## Polar metabolites in mouse small intestine on a purified control diet

Whole small intestine was taken from adult mice fed a purified control diet, rinsed, snap-frozen and extracted in cold methanol. A targeted panel of polar metabolites was measured by hydrophilic-interaction LC-MS with polarity switching. The panel covers sugars and their phosphates, nucleotides, amino acids, glutathione precursors and acyl-CoAs.

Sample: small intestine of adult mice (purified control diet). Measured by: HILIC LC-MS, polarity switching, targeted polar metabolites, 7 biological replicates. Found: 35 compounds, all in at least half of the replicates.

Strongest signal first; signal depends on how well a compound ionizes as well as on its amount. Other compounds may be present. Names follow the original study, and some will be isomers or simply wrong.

| Rank | Compound | Detected in |
| --- | --- | --- |
| 1 | Proline | 7/7 |
| 2 | Gluconic acid | 7/7 |
| 3 | Choline | 7/7 |
| 4 | Phosphocholine | 7/7 |
| 5 | Glutathione | 7/7 |
| 6 | Tyrosine | 7/7 |
| 7 | Glucose | 7/7 |
| 8 | Methionine | 7/7 |
| 9 | Glutamine | 7/7 |
| 10 | UDP-N-acetylglucosamine | 7/7 |
| 11 | Hexose phosphate | 7/7 |
| 12 | Phosphoethanolamine | 7/7 |
| 13 | Lysine | 7/7 |
| 14 | Orotidine | 7/7 |
| 15 | ATP | 7/7 |
| 16 | Fructose 1,6-bisphosphate | 7/7 |
| 17 | Sorbitol | 7/7 |
| 18 | IMP | 7/7 |
| 19 | Fructose | 7/7 |
| 20 | 6-Phosphogluconic acid | 7/7 |
| 21 | NADH | 7/7 |
| 22 | Glucosamine | 7/7 |
| 23 | Sedoheptulose 7-phosphate | 7/7 |
| 24 | Acetyl-CoA | 7/7 |
| 25 | Dihydroxyacetone phosphate | 7/7 |
| 26 | Cysteine | 7/7 |
| 27 | GTP | 7/7 |
| 28 | gamma-Glutamylcysteine | 7/7 |
| 29 | CTP | 7/7 |
| 30 | CoA | 7/7 |
| 31 | Cystine | 6/7 |
| 32 | NADPH | 7/7 |
| 33 | Propionyl-CoA | 7/7 |
| 34 | Isobutyryl-CoA | 7/7 |
| 35 | Malonyl-CoA | 7/7 |

Signal also differs between compounds partly because they ionize differently, so the order is only a rough guide to amount. Proline, choline, phosphocholine and glutathione give strong signals. Malonyl-CoA, isobutyryl-CoA and propionyl-CoA give the weakest.